MTBP – Mdm2-binding protein, Homo sapiens

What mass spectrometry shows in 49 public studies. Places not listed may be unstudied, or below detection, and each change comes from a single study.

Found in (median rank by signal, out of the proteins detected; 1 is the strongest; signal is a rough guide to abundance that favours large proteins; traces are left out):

2-cell embryo — rank 2400 of 6100 (1 study)
germinal vesicle oocytes — rank 2400 of 6000 (1 study)
blastocyst — rank 2700 of 5800 (1 study)
MDA-MB-468 cells — rank 3800 of 11000 (1 study)
D283 Med cells — rank 3700 of 9600 (1 study)
KYSE-270 cells — rank 4200 of 8300 (1 study)
cultured breast cell line — rank 4300 of 6900 (1 study)
K029A cells — rank 4200 of 6300 (1 study)
SU.86.86 cells — rank 4800 of 7900 (1 study)
293T cells (Homo sapiens with Severe acute respiratory syndrome coronavirus 2) — rank 4800 of 7600 (1 study)
293T cells — rank 4900 of 7600 (1 study)
T-ALL cells — rank 4900 of 7500 (1 study)
HEK293T cells — rank 5100 of 8100 (1 study)
Huh7 cells (Homo sapiens with Severe acute respiratory syndrome coronavirus 2) — rank 5000 of 7600 (1 study)
LM2 cells — rank 4900 of 7100 (1 study)
HMC3 cells — rank 5300 of 8200 (1 study)
A375 cells — rank 5800 of 9000 (1 study)
MDA-MB-231 cells — rank 6100 of 9400 (1 study)
Huh7 cells — rank 6100 of 9200 (2 studies, 5000 to 7200)
HCT116 cells — rank 6400 of 9900 (2 studies, 5700 to 7000)
HEK293 cells — rank 6400 of 9900 (2 studies, 6200 to 6600)
lymphoma cell lines — rank 6300 of 9100 (1 study)

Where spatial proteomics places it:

nucleus — U2OS cells, NCI-H2009 cells, HEK293 cells
nucleosol — HCC827 cells

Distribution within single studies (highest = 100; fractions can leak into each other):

HCC1569 cells 100, SK-BR-3 cells 87, HCC1954 cells 83, HCC1937 cells 70, down to MCF7 cells 56
fractions of neural stem cells: nucleus 100, whole 52, cytosol 43

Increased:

dBET6-resistant vs parental — human A1847 ovarian cancer cells — 1.9-fold (n=4)
thalidomide-degrader-resistant vs parental — human A1847 ovarian cancer cells — 2.4-fold (n=4)
MLN4924 (2 µM, 24 h) vs DMSO — human HEK293T cells — 1.7-fold (n=3)
chronic heat stress 39 °C for 1 day vs 37 °C, wild type — human HEK293T cells — 1.7-fold (n=3)

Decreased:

gefitinib (48 h) vs untreated, both with control siRNA — human A431 epidermoid carcinoma cells — 1.4-fold (n=3)
hypoxia (1% O2, 1 week) vs normoxia (21% O2) — human HEK293 wild-type cells — 1.8-fold (n=3)
chronic heat stress 39 °C for 1 day vs 37 °C, Hsp90α knockout — human HEK293T cells — 1.8-fold (n=3)
narciclasine (24 h) vs DMSO — human HMC3 microglial cells — 2.6-fold (n=3)
PHD2 and GSTP1 double knockout vs control — human HT29 colorectal cancer cells — 3.6-fold (n=3)
day 4 vs day 0 of neuronal differentiation — H9 human embryonic stem cells differentiating into induced neurons by NGN2 induction — 1.7-fold (n=2)
day 6 vs day 0 of neuronal differentiation — H9 human embryonic stem cells differentiating into induced neurons by NGN2 induction — 1.6-fold (n=2)
day 8 vs day 0 of neuronal differentiation — H9 human embryonic stem cells differentiating into induced neurons by NGN2 induction — 2.5-fold (n=2)
day 10 vs day 0 of neuronal differentiation — H9 human embryonic stem cells differentiating into induced neurons by NGN2 induction — 2.3-fold (n=2)
day 12 vs day 0 of neuronal differentiation — H9 human embryonic stem cells differentiating into induced neurons by NGN2 induction — 2.7-fold (n=2)
day 7 of neuronal induction vs undifferentiated iPSCs — human iPSC-derived cells carrying doxycycline-inducible NGN2, cultured feeder-free — quantified only in iPSC (n=3)
day 14 of neuronal induction vs undifferentiated iPSCs — human iPSC-derived cells carrying doxycycline-inducible NGN2, cultured feeder-free — quantified only in iPSC (n=3)
day 5 vs day 3 of doxycycline-induced NGN3 differentiation — human NGN3-inducible iPSC-derived neurons (NGN3m line) differentiated in culture — quantified only in Day 3 (n=3)
day 4 of differentiation vs day 0 iPSCs — human Ff-I01 iPSCs differentiated into hepatocyte-like cells in 2D culture — 2.2-fold (n=2)
day 11 of differentiation vs day 0 iPSCs — human Ff-I01 iPSCs differentiated into hepatocyte-like cells in 2D culture — 2.9-fold (n=3)
day 13 of differentiation vs day 0 iPSCs — human Ff-I01 iPSCs differentiated into hepatocyte-like cells in 2D culture — 5.6-fold (n=3)
day 17 of differentiation vs day 0 iPSCs — human Ff-I01 iPSCs differentiated into hepatocyte-like cells in 2D culture — 11-fold (n=2)
day 21 of differentiation vs day 0 iPSCs — human Ff-I01 iPSCs differentiated into hepatocyte-like cells in 2D culture — 10-fold (n=3)
pitavastatin (24 h) vs DMSO, in LacZ-expressing cells — chronically BRAF-inhibitor adapted human K029A melanoma cells — 1.5-fold (n=3)
long-term estrogen-deprived (LTED) vs parental, both serum-starved and unstimulated — human MCF7 breast cancer cells — 3-fold (n=3)
IFN-γ (48 h) vs no IFN-γ, both with negative control siRNA — human NCI-H1944 lung adenocarcinoma cells — 1.3-fold (n=3)
IFN-γ (48 h) vs no IFN-γ, both with PTP4A1 siRNA — human NCI-H1944 lung adenocarcinoma cells — 1.5-fold (n=3)
doxycycline-induced CDS2 knockout vs DMSO vehicle — human OMM2.5 uveal melanoma cells expressing Cas9 with a doxycycline-inducible CDS2 sgRNA — 1.9-fold (n=3)
5 uM brequinar (7 days) vs DMSO — human PaTu-8902 pancreatic cancer cells — 1.3-fold (n=3)
hypoxia vs normoxia, both at pH 6.4 — human SW1222 colorectal cancer cells — 2-fold (n=3)
acidic pH 6.4 vs pH 7.4, both in hypoxia — human SW1222 colorectal cancer cells — 1.8-fold (n=3)

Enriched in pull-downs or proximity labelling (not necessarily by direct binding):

GFP-TRIB3 N-terminal deletion pull-down vs GFP alone — anti-GFP pull-downs from human HEK293T cells transiently expressing GFP-fusion proteins — quantified only in TRIB3 dN (n=3)
GFP-TRIB3 C-terminal deletion pull-down vs GFP alone — anti-GFP pull-downs from human HEK293T cells transiently expressing GFP-fusion proteins — quantified only in TRIB3 dC (n=3)
anti-TOPBP1 pull-down vs control IgG pull-down — anti-TOPBP1 or control IgG pull-downs from human HEK293TN cells — quantified only in TOPBP1 IP (n=9)
EZH2 ProtA-TurboID vs IgG control, after DMSO — human NCI-H69 small cell lung cancer cells — 4.6-fold (n=3)
TurboID-TRIM52 pull-down vs TurboID-EGFP pull-down, both with epoxomicin — streptavidin pull-downs of biotinylated proteins from human RKO cells expressing TurboID-TRIM52 vs streptavidin pull-downs of biotinylated proteins from human RKO cells expressing TurboID-EGFP — 12-fold (n=3)
H3K9me3-targeted ProtA-Turbo vs IgG-targeted control — streptavidin pull-downs after antibody-targeted ProtA-Turbo biotinylation in human U937 cells — quantified only in H3K9me3 targeted (n=3)

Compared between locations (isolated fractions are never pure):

nucleus vs whole cell input — human neural stem cells — 1.8-fold higher (n=4)
nucleus vs cytosol — human neural stem cells — 2.3-fold higher (n=4)

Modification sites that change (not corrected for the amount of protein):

S597 phosphorylation (Q96DY7): glucagon vs vehicle — human hepatocellular carcinoma cells, phosphopeptide-enriched — 10-fold higher (n=4)
S597 phosphorylation (Q96DY7): okadaic acid vs untreated — human retinal pigment epithelial cells — 1.6-fold higher (n=3)
S639 phosphorylation (Q96DY7): 10% serum (10 min) vs untreated — human cardiac myocytes (HCM) in culture — 2.1-fold lower (n=4)
S639 phosphorylation (Q96DY7): MRTX1257 (24 h) vs DMSO — human NCI-H358 lung cancer cells — 2.2-fold lower (n=4)
S639 phosphorylation (Q96DY7): MRTX1257 (24 h) vs DMSO — human MIA PaCa-2 pancreatic cancer cells — 1.8-fold lower (n=4)
S639 phosphorylation (Q96DY7): vvDD-IL2 vaccinia virus infection vs mock — human PANC-1 pancreatic carcinoma cells — 2.6-fold lower (n=4)
S639 phosphorylation (Q96DY7): copanlisib plus subasumstat (24 h) vs vehicle control (24 h) — human pancreatic ductal adenocarcinoma cells — 2-fold lower (n=3)
S639 phosphorylation (Q96DY7): DYRK1A(WT)-SFB overexpression vs parental — human RPE-1 retinal pigment epithelial cells — 2.8-fold lower (n=4)
S639 phosphorylation (Q96DY7): kinase-dead DYRK1A(K188R)-SFB vs wild-type DYRK1A-SFB overexpression — human RPE-1 retinal pigment epithelial cells — 4.2-fold higher (n=4)
S639 phosphorylation (Q96DY7): 8 days vs 0 min of differentiation — human pluripotent stem cells differentiating into cerebral organoids — 1.5-fold lower (n=4)
S639 phosphorylation (Q96DY7): LB-100 (4 µM, 12 h) vs untreated — human SW-480 colorectal adenocarcinoma cells — 1.8-fold lower (n=4)
S639 phosphorylation (Q96DY7): MRTX1257 (24 h) vs DMSO — human SW837 colorectal cancer cells — 2-fold lower (n=4)
S639 phosphorylation (Q96DY7): MRTX1257 (72 h) vs DMSO — human SW837 colorectal cancer cells — 1.7-fold lower (n=4)